At4g28200, At4g28200, Arabidopsis thaliana

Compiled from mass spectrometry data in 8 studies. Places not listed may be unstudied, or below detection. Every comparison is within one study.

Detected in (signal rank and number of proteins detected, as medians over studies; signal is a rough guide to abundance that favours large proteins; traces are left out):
• root: #2200 of 6200 (2 studies, 1600 to 2800)
• mature pollen: #2500 of 3700 (1 study)
• whole plant: #6100 of 10000 (1 study)

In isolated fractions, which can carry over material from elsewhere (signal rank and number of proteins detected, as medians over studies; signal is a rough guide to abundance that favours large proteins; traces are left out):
• inflorescence, nuclei-enriched extract: #920 of 3200 (1 study)

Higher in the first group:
• Arabidopsis thaliana suspension cell cultures | phosphate vs phosphate-starved | quantified only in phosphate (n=4)
• seeds of Arabidopsis thaliana accession Col-0 | imbibed (48 h) vs after-ripened seeds, monosomal fraction | 4.9-fold (n=3)

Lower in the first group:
• seeds of Arabidopsis thaliana accession Cvi-0 vs seeds of Arabidopsis thaliana accession Col-0 | Cvi-0 vs Col-0, imbibed seeds, monosomal fraction | 2.2-fold (n=3)
• seeds of Arabidopsis thaliana accession Cvi-0 vs seeds of Arabidopsis thaliana accession Col-0 | Cvi-0 vs Col-0, imbibed seeds, polysomal fraction | 2.7-fold (n=3)

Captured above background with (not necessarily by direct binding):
• anti-FLAG immunoprecipitates from crosslinked nuclei of Arabidopsis thaliana seedlings | VRN1-FLAG line #37 IP vs IP in wild type without the transgene | 7.4-fold (n=2)